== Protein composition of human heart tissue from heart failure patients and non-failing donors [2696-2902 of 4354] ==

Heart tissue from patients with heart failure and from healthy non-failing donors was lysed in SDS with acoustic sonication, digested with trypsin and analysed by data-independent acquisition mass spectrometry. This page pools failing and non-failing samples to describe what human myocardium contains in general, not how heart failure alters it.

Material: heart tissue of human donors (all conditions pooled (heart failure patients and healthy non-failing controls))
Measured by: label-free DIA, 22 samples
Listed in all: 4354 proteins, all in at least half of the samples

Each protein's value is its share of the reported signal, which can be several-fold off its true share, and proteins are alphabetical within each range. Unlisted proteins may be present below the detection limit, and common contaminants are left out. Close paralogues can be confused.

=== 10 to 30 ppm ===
1-acyl-sn-glycerol-3-phosphate acyltransferase beta (AGPAT2) [O15120]
AH receptor-interacting protein (AIP) [O00170]
V-type proton ATPase subunit D (ATP6V1D) [Q9Y5K8]
Charged multivesicular body protein 6 (CHMP6) [Q96FZ7]
Citramalyl-CoA lyase, mitochondrial (CLYBL) [Q8N0X4]
DnaJ homolog subfamily C member 8 (DNAJC8) [O75937]
Dynamin-3 (DNM3) [Q9UQ16]
General transcription factor IIF subunit 2 (GTF2F2) [P13984]
GTP-binding protein 1 (GTPBP1) [O00178]
Hsp70-binding protein 1 (HSPBP1) [Q9NZL4]
Kynurenine--oxoglutarate transaminase 3 (KYAT3) [Q6YP21]
ER membrane protein complex subunit 5 (MMGT1) [Q8N4V1]
Myoferlin (MYOF) [Q9NZM1]
N-acylethanolamine-hydrolyzing acid amidase (NAAA) [Q02083]
Cytosolic 5'-nucleotidase 3A (NT5C3A) [Q9H0P0]
Netrin-4 (NTN4) [Q9HB63]
Serine/threonine-protein kinase OSR1 (OXSR1) [O95747]
Peptidyl-prolyl cis-trans isomerase D (PPID) [Q08752]
Prolyl endopeptidase-like (PREPL) [Q4J6C6]
U4/U6 small nuclear ribonucleoprotein Prp31 (PRPF31) [Q8WWY3]
Peptidyl-tRNA hydrolase 2, mitochondrial (PTRH2) [Q9Y3E5]
Ras-related GTP-binding protein D (RRAGD) [Q9NQL2]
Protein-lysine N-trimethyltransferase SMYD5 (SMYD5) [Q6GMV2]
Threonine synthase-like 1 (THNSL1) [Q8IYQ7]
Trafficking protein particle complex subunit 4 (TRAPPC4) [Q9Y296]
Ubiquinol-cytochrome c reductase complex assembly factor 6 (UQCC6) [Q69YU5]
Vitamin K epoxide reductase complex subunit 1 (VKORC1) [Q9BQB6]
Vacuolar protein sorting-associated protein 45 (VPS45) [Q9NRW7]
Tyrosine--tRNA ligase, mitochondrial (YARS2) [Q9Y2Z4]

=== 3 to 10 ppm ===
ATP-binding cassette sub-family F member 3 (ABCF3) [Q9NUQ8]
Apoptotic chromatin condensation inducer in the nucleus (ACIN1) [Q9UKV3]
Peroxisomal acyl-coenzyme A oxidase 1 (ACOX1) [Q15067]
Actin-related protein 10 (ACTR10) [Q9NZ32]
Disintegrin and metalloproteinase domain-containing protein 23 (ADAM23) [O75077]
Arf-GAP domain and FG repeat-containing protein 1 (AGFG1) [P52594]
Protein argonaute-2 (AGO2) [Q9UKV8]
A-kinase anchor protein 12 (AKAP12) [Q02952]
RAC-alpha serine/threonine-protein kinase (AKT1) [P31749]
Aldehyde dehydrogenase family 16 member A1 (ALDH16A1) [Q8IZ83]
Alpha-protein kinase 3 (ALPK3) [Q96L96]
Ankyrin-1 (ANK1) [P16157]
AP-1 complex subunit sigma-2 (AP1S2) [P56377]
AP-3 complex subunit beta-1 (AP3B1) [O00203]
Apolipoprotein C-I (APOC1) [P02654]
ADP-ribosylation factor 5 (ARF5) [P84085]
E3 ubiquitin-protein ligase ARIH2 (ARIH2) [O95376]
Armadillo repeat-containing X-linked protein 2 (ARMCX2) [Q7L311]
ATP synthase mitochondrial F1 complex assembly factor 2 (ATPAF2) [Q8N5M1]
Ataxin-10 (ATXN10) [Q9UBB4]
BAG family molecular chaperone regulator 2 (BAG2) [O95816]
Ribosome biogenesis protein BRX1 homolog (BRIX1) [Q8TDN6]
Complement C1s subcomponent (C1S) [P09871]
Copper chaperone for superoxide dismutase (CCS) [O14618]
Ubiquitin-conjugating enzyme E2 R1 (CDC34) [P49427]
CLIP-associating protein 1 (CLASP1) [Q7Z460]
Coatomer subunit gamma-1 (COPG1) [Q9Y678]
Carboxypeptidase B2 (CPB2) [Q96IY4]
Protein CREG1 (CREG1) [O75629]
Exportin-2 (CSE1L) [P55060]
Chondroitin sulfate proteoglycan 4 (CSPG4) [Q6UVK1]
CYFIP-related Rac1 interactor B (CYRIB) [Q9NUQ9]
Cysteine-rich and transmembrane domain-containing protein 1 (CYSTM1) [Q9H1C7]
D-aspartate oxidase (DDO) [Q99489]
Probable ATP-dependent RNA helicase DDX23 (DDX23) [Q9BUQ8]
Density-regulated protein (DENR) [O43583]
GTP-binding protein Di-Ras1 (DIRAS1) [O95057]
Myotonin-protein kinase (DMPK) [Q09013]
DnaJ homolog subfamily B member 1 (DNAJB1) [P25685]
Dual specificity tyrosine-phosphorylation-regulated kinase 1A (DYRK1A) [Q13627]
Extracellular matrix protein 1 (ECM1) [Q16610]
Early endosome antigen 1 (EEA1) [Q15075]
Egl nine homolog 1 (EGLN1) [Q9GZT9]
Etoposide-induced protein 2.4 homolog (EI24) [O14681]
Translation initiation factor eIF2B subunit gamma (EIF2B3) [Q9NR50]
ER membrane protein complex subunit 3 (EMC3) [Q9P0I2]
Gamma-enolase (ENO2) [P09104]
Protein 4.1 (EPB41) [P11171]
Endoplasmic reticulum-Golgi intermediate compartment protein 2 (ERGIC2) [Q96RQ1]
Endoplasmic reticulum metallopeptidase 1 (ERMP1) [Q7Z2K6]
Endothelial cell-selective adhesion molecule (ESAM) [Q96AP7]
Exocyst complex component 1 (EXOC1) [Q9NV70]
Exocyst complex component 2 (EXOC2) [Q96KP1]
UAP56-interacting factor (FYTTD1) [Q96QD9]
Glutamate--cysteine ligase catalytic subunit (GCLC) [P48506]
Alpha-galactosidase A (GLA) [P06280]
Glucosamine-6-phosphate deaminase 2 (GNPDA2) [Q8TDQ7]
Glutathione S-transferase theta-2 (GSTT2/GSTT2B) [P0CG29]
GDH/6PGL endoplasmic bifunctional protein (H6PD) [O95479]
Histone deacetylase 2 (HDAC2) [Q92769]
Probable E3 ubiquitin-protein ligase HERC4 (HERC4) [Q5GLZ8]
Porphobilinogen deaminase (HMBS) [P08397]
Histamine N-methyltransferase (HNMT) [P50135]
Estradiol 17-beta-dehydrogenase 11 (HSD17B11) [Q8NBQ5]
Heat shock 70 kDa protein 4L (HSPA4L) [O95757]
17S U2 SnRNP complex component HTATSF1 (HTATSF1) [O43719]
Huntingtin-interacting protein K (HYPK) [Q9NX55]
Insulin-like growth factor-binding protein 5 (IGFBP5) [P24593]
Immunoglobulin kappa variable 1-8 (IGKV1-8) [A0A0C4DH67]
Immunoglobulin lambda variable 3-21 (IGLV3-21) [P80748]
Interleukin-17D (IL17D) [Q8TAD2]
Inhibin beta E chain (INHBE) [P58166]
Iron-sulfur cluster assembly 1 homolog, mitochondrial (ISCA1) [Q9BUE6]
Immunoglobulin J chain (JCHAIN) [P01591]
BTB/POZ domain-containing adapter for CUL3-mediated RhoA degradation protein 3 (KCTD10) [Q9H3F6]
Kinesin-like protein KIF1C (KIF1C) [O43896]
La-related protein 1 (LARP1) [Q6PKG0]
Hormone-sensitive lipase (LIPE) [Q05469]
Phosphatidate phosphatase LPIN1 (LPIN1) [Q14693]
Leucine-rich repeat-containing protein 14B (LRRC14B) [A6NHZ5]
Leucine-rich repeat flightless-interacting protein 1 (LRRFIP1) [Q32MZ4]
U6 snRNA-associated Sm-like protein LSm3 (LSM3) [P62310]
Acyl-protein thioesterase 2 (LYPLA2) [O95372]
Lymphatic vessel endothelial hyaluronic acid receptor 1 (LYVE1) [Q9Y5Y7]
Protein mago nashi homolog 2 (MAGOHB) [Q96A72]
Dual specificity mitogen-activated protein kinase kinase 3 (MAP2K3) [P46734]
Myristoylated alanine-rich C-kinase substrate (MARCKS) [P29966]
Mitofusin-1 (MFN1) [Q8IWA4]
Target of rapamycin complex subunit LST8 (MLST8) [Q9BVC4]
Myelin protein P0 (MPZ) [P25189]
Large ribosomal subunit protein bL28m (MRPL28) [Q13084]
Large ribosomal subunit protein bL33m (MRPL33) [O75394]
Large ribosomal subunit protein bL34m (MRPL34) [Q9BQ48]
Large ribosomal subunit protein mL50 (MRPL50) [Q8N5N7]
Large ribosomal subunit protein mL53 (MRPL53) [Q96EL3]
Small ribosomal subunit protein bS18m (MRPS18C) [Q9Y3D5]
5-formyltetrahydrofolate cyclo-ligase (MTHFS) [P49914]
Myc target protein 1 (MYCT1) [Q8N699]
Cytoplasmic protein NCK2 (NCK2) [O43639]
5'-nucleotidase domain-containing protein 1 (NT5DC1) [Q5TFE4]
5'-nucleotidase (NT5E) [P21589]
Cleavage and polyadenylation specificity factor subunit 5 (NUDT21) [O43809]
Olfactomedin-like protein 3 (OLFML3) [Q9NRN5]
Oxysterol-binding protein-related protein 1 (OSBPL1A) [Q9BXW6]
tRNA N6-adenosine threonylcarbamoyltransferase (OSGEP) [Q9NPF4]
Oligosaccharyltransferase complex subunit OSTC (OSTC) [Q9NRP0]
Proliferating cell nuclear antigen (PCNA) [P12004]
Astrocytic phosphoprotein PEA-15 (PEA15) [Q15121]
Pleckstrin homology-like domain family B member 1 (PHLDB1) [Q86UU1]
Phytanoyl-CoA dioxygenase, peroxisomal (PHYH) [O14832]
GPI-anchor transamidase (PIGK) [Q92643]
GPI-anchor transamidase component PIGS (PIGS) [Q96S52]
Type 1 phosphatidylinositol 4,5-bisphosphate 4-phosphatase (PIP4P1) [Q86T03]
Phosphatidylinositol 4-phosphate 5-kinase type-1 alpha (PIP5K1A) [Q99755]
Putative phospholipase B-like 2 (PLBD2) [Q8NHP8]
Procollagen-lysine,2-oxoglutarate 5-dioxygenase 1 (PLOD1) [Q02809]
Plexin domain-containing protein 2 (PLXDC2) [Q6UX71]
Protein PML (PML) [P29590]
GDP-fucose protein O-fucosyltransferase 2 (POFUT2) [Q9Y2G5]
Serum paraoxonase/arylesterase 1 (PON1) [P27169]
Protein phosphatase 1F (PPM1F) [P49593]
Protein phosphatase Mn(2+)-dependent 1K (PPM1K) [Q8N3J5]
Protein phosphatase inhibitor 2 (PPP1R2/PPP1R2B) [P41236]
Protein phosphatase 1 regulatory subunit 3G (PPP1R3G) [B7ZBB8]
5'-AMP-activated protein kinase subunit beta-2 (PRKAB2) [O43741]
Mitochondrial ribonuclease P catalytic subunit (PRORP) [O15091]
Prothymosin alpha (PTMA) [P06454]
Queuine tRNA-ribosyltransferase catalytic subunit 1 (QTRT1) [Q9BXR0]
Ras-related protein Rab-13 (RAB13) [P51153]
Rab3 GTPase-activating protein non-catalytic subunit (RAB3GAP2) [Q9H2M9]
Rab GTPase-activating protein 1 (RABGAP1) [Q9Y3P9]
mRNA export factor RAE1 (RAE1) [P78406]
Ribokinase (RBKS) [Q9H477]
RNA-binding protein 25 (RBM25) [P49756]
RNA-binding protein with multiple splicing (RBPMS) [Q93062]
RNA-binding protein with multiple splicing 2 (RBPMS2) [Q6ZRY4]
Regucalcin (RGN) [Q15493]
Rho-related GTP-binding protein RhoB (RHOB) [P62745]
E3 ubiquitin-protein ligase RNF14 (RNF14) [Q9UBS8]
Rho-associated protein kinase 1 (ROCK1) [Q13464]
RNA transcription, translation and transport factor protein (RTRAF) [Q9Y224]
Sphingosine 1-phosphate receptor 1 (S1PR1) [P21453]
SAP domain-containing ribonucleoprotein (SARNP) [P82979]
Sodium channel protein type 5 subunit alpha (SCN5A) [Q14524]
Histone-lysine N-methyltransferase SETD7 (SETD7) [Q8WTS6]
Solute carrier family 12 member 4 (SLC12A4) [Q9UP95]
Monocarboxylate transporter 2 (SLC16A7) [O60669]
Structural maintenance of chromosomes protein 1A (SMC1A) [Q14683]
Small integral membrane protein 1 (SMIM1) [B2RUZ4]
Spermine synthase (SMS) [P52788]
Sorting nexin-17 (SNX17) [Q15036]
Vinexin (SORBS3) [O60504]
Sperm-associated antigen 7 (SPAG7) [O75391]
SPARC (SPARC) [P09486]
Signal recognition particle receptor subunit alpha (SRPRA) [P08240]
Nesprin-1 (SYNE1) [Q8NF91]
Nesprin-2 (SYNE2) [Q8WXH0]
Deoxyribonuclease TATDN1 (TATDN1) [Q6P1N9]
Thimet oligopeptidase (THOP1) [P52888]
Mitochondrial import inner membrane translocase subunit Tim8 A (TIMM8A) [O60220]
Triokinase/FMN cyclase (TKFC) [Q3LXA3]
Complex I assembly factor TMEM126B, mitochondrial (TMEM126B) [Q8IUX1]
Protein kish-A (TMEM167A) [Q8TBQ9]
Thiol S-methyltransferase TMT1B (TMT1B) [Q6UX53]
Tumor necrosis factor alpha-induced protein 2 (TNFAIP2) [Q03169]
Tripartite motif-containing protein 55 (TRIM55) [Q9BYV6]
Tumor susceptibility gene 101 protein (TSG101) [Q99816]
Thioredoxin-interacting protein (TXNIP) [Q9H3M7]
Ubiquitin-like modifier-activating enzyme 5 (UBA5) [Q9GZZ9]
Ubiquitin-conjugating enzyme E2 A (UBE2A) [P49459]
(E3-independent) E2 ubiquitin-conjugating enzyme (UBE2O) [Q9C0C9]
Ubiquilin-1 (UBQLN1) [Q9UMX0]
Uracil-DNA glycosylase (UNG) [P13051]
Vesicle transport protein USE1 (USE1) [Q9NZ43]
Vitamin K epoxide reductase complex subunit 1-like protein 1 (VKORC1L1) [Q8N0U8]
Vacuolar protein sorting-associated protein 33B (VPS33B) [Q9H267]
WASH complex subunit 5 (WASHC5) [Q12768]
Zyxin (ZYX) [Q15942]